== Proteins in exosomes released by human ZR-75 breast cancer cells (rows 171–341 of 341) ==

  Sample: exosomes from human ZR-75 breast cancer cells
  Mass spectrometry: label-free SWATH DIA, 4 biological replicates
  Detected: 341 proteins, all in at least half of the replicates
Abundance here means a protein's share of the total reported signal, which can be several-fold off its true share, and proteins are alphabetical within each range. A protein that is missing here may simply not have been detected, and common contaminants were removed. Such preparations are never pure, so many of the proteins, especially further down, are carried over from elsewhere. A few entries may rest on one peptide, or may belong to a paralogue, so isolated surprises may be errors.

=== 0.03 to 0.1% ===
AHCY: known location: cytoplasm and melanosome; APOE: known location: secreted and extracellular space; ARPC4: known location: cytoplasm and cytoskeleton; ATP6V0D1: known location: membrane and lysosome; CAPZB: known location: cytoplasm and cytoskeleton; CLU: known location: secreted and cytoplasm; F11R: known location: cell junction and tight junction; GPRC5A: known location: cell membrane and cytoplasmic vesicle membrane; H1-0: known location: nucleus and chromosome; NIBAN2: known location: cytoplasm and cytosol; PARP1: known location: chromosome and nucleus; PDCD6: known location: endoplasmic reticulum and cytoplasmic vesicle; RAB13: known location: cell membrane and cytoplasmic vesicle membrane; SLC2A1: known location: cell membrane and melanosome; SMPDL3B: known location: secreted and cell membrane; SUSD2: known location: cell membrane; TSPAN15: known location: cell membrane and late endosome membrane; VPS37B: known location: late endosome membrane; WDR1: known location: cytoplasm and cytoskeleton.

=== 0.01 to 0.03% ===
ACTN1: known location: cytoplasm and cytoskeleton; ACTR2: known location: cytoplasm and cytoskeleton; ANXA3; APRT: known location: cytoplasm; ARG1: known location: cytoplasm and cytoplasmic granule; ARPC3: known location: cytoplasm and cytoskeleton; ATP1B3: known location: apical cell membrane and basolateral cell membrane; AZGP1: known location: secreted; BCAM: known location: cell membrane; BROX: known location: nucleus; C3: known location: secreted and cell surface; C4A: known location: secreted and synapse; CD44: known location: cell membrane and cell projection.
CDCP1: known location: cell membrane and secreted; CDH1: known location: cell junction and adherens junction; CKB: known location: cytoplasm and cytosol; CLCA2: known location: cell membrane and basal cell membrane; CLDN3: known location: cell junction and tight junction; CLTA: known location: cytoplasmic vesicle membrane and membrane; COL12A1: known location: secreted and extracellular space; EIF4A1: known location: cytoplasm and perinuclear region; ENTPD2: known location: cell membrane and endoplasmic reticulum; ERBB2: known location: cell membrane and cell projection; ERGIC1: known location: endoplasmic reticulum and Golgi; FAM234A: known location: membrane; FLOT2: known location: cell membrane and membrane.
GNA11: known location: cell membrane and cytoplasm; GRB2: known location: nucleus and cytoplasm; GSN: known location: cytoplasm and cytoskeleton; HLA-A: known location: cell membrane and endoplasmic reticulum; HLA-B: known location: cell membrane and endoplasmic reticulum; HRAS: known location: cell membrane and Golgi; HSPA5: known location: endoplasmic reticulum and melanosome; IMPDH2: known location: cytoplasm and nucleus; ITGB5: known location: cell membrane; KIF23: known location: nucleus and cytoplasm; KPNB1: known location: cytoplasm and nucleus; LAMA5: known location: secreted and extracellular space; LAMP1: known location: lysosome and endosome membrane.
LDHB: known location: cytoplasm and mitochondrion; LIN7C: known location: cell membrane and basolateral cell membrane; LLGL2: known location: cytoplasm; LYZ: known location: secreted; MAL2: known location: cell membrane and apical cell membrane; MARCKSL1: known location: cytoplasm and cytoskeleton; MDH2: known location: mitochondrion; MSN: known location: cell membrane and cytoplasm; MUC5AC: known location: secreted; NT5E: known location: cell membrane; PACSIN2: known location: cytoplasm and cytoskeleton; PAFAH1B3: known location: cytoplasm; PCBP1: known location: nucleus and cytoplasm.
PGAM1; PGD: known location: cytoplasm; PPIB: known location: virion and endoplasmic reticulum; PSMA3: known location: cytoplasm and nucleus; PSMA7: known location: cytoplasm and nucleus; PSMB6: known location: cytoplasm and nucleus; PTP4A1: known location: cell membrane and early endosome; RAB21: known location: endoplasmic reticulum and Golgi; RAB35: known location: cell membrane and membrane; RAB8A: known location: cell membrane and Golgi; RALA: known location: cell membrane and cleavage furrow; RALB: known location: cell membrane and midbody; RAP2B: known location: recycling endosome membrane.
RAP2C: known location: cytoplasm and recycling endosome membrane; RHOB: known location: late endosome membrane and cell membrane; RHOC: known location: cell membrane and cleavage furrow; RPL14: known location: cytoplasm; RPS2: known location: cytoplasm and nucleus; S100A10; SERPINF1: known location: secreted and melanosome; SLC12A2: known location: basolateral cell membrane; SLC25A5: known location: mitochondrion and membrane; ST14: known location: membrane; TLN1: known location: cell projection and ruffle membrane; TMED2: known location: cytoplasmic vesicle membrane and cytoplasmic vesicle; TMED7: known location: endoplasmic reticulum and Golgi.
TSPAN14: known location: cell membrane; TTYH3: known location: cell membrane; TUBB4B: known location: cytoplasm and cytoskeleton; TXN: known location: nucleus and cytoplasm; VCL: known location: cell membrane and cell junction; VPS28: known location: cell membrane and late endosome membrane; VPS37C: known location: late endosome membrane; WASF2: known location: cytoplasm and cytoskeleton; YWHAB: known location: cytoplasm and melanosome; YWHAE: known location: nucleus and cytoplasm; YWHAG: known location: cytoplasm and cytosol; YWHAH; YWHAQ: known location: cytoplasm.

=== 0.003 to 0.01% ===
ACTR3: known location: cytoplasm and cytoskeleton; ADAM15: known location: endomembrane system and cell junction; ALDOC; ARPC5: known location: cytoplasm and cytoskeleton; ARPC5L: known location: cytoplasm and cytoskeleton; BAIAP2: known location: cytoplasm and membrane; BASP1: known location: cell membrane and cell projection; BLVRB: known location: cytoplasm; CALM1; CCT6A: known location: cytoplasm; CD63: known location: cell membrane and lysosome; CHMP2A: known location: late endosome membrane and nucleus; CHMP4B: known location: cytoplasm and cytosol; EDIL3: known location: secreted; EHD4: known location: early endosome membrane and recycling endosome membrane; ENPP1: known location: cell membrane and basolateral cell membrane; FBP1; FN1: known location: secreted and extracellular space; FTH1: known location: cytoplasm and lysosome; FTL: known location: cytoplasmic vesicle and autophagosome; GFRA1: known location: cell membrane and Golgi; GGCT; GNG12: known location: cell membrane.
HAPLN1: known location: secreted and extracellular space; ISOC1; KPNA2: known location: cytoplasm and nucleus; LGALS1: known location: secreted and extracellular space; M6PR: known location: lysosome; MYO1B; NCSTN: known location: membrane and cytoplasmic vesicle membrane; P4HB: known location: endoplasmic reticulum and melanosome; PKP3: known location: nucleus and cell junction; PSMB2: known location: cytoplasm and nucleus; PSMD12; PTTG1IP: known location: membrane and cytoplasm; RACGAP1: known location: nucleus and cytoplasm; RPL12: known location: cytoplasm; RPL15: known location: cytoplasm; RPL7: known location: cytoplasm; S100A9: known location: secreted and cytoplasm; SLC44A1: known location: cell membrane and mitochondrion; SRI: known location: cytoplasm and sarcoplasmic reticulum membrane; SRSF2: known location: nucleus and nucleoplasm; SYNGR2: known location: cytoplasmic vesicle membrane and cytoplasmic vesicle; TMED10: known location: endoplasmic reticulum and Golgi; TMED3: known location: endoplasmic reticulum and Golgi.
TPT1: known location: cytoplasm; TSPAN4: known location: cell membrane.

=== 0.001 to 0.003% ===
CD151: known location: cell membrane; CD82: known location: cell membrane and cytoplasmic vesicle; DNAJA1: known location: membrane and cytoplasm; EPHA4: known location: cell membrane and cell projection; PPP1CA: known location: cytoplasm and nucleus; PSMB4: known location: cytoplasm and nucleus; PTX3: known location: secreted; RAB10: known location: cytoplasmic vesicle membrane and Golgi; RAB5A: known location: cell membrane and early endosome membrane; RDX: known location: cell membrane and cytoplasm; RHOG: known location: cell membrane; XRCC5: known location: nucleus and nucleolus.

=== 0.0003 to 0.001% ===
NCKAP1: known location: cell membrane and cell projection.